# Ixodes ricinus A0A6B0VFW3 (Putative vitellogenin)

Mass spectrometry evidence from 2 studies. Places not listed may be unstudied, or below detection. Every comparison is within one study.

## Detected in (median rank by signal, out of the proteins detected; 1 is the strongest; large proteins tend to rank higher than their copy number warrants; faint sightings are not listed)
- hemocytes — #67 of 220 (1 study)

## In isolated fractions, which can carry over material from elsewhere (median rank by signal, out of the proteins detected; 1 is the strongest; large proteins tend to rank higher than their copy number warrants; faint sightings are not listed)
- hemolymph plasma, blood plasma — #8 of 310 (1 study)
- saliva (Ixodes ricinus with Mus musculus) — #9 of 77 (1 study)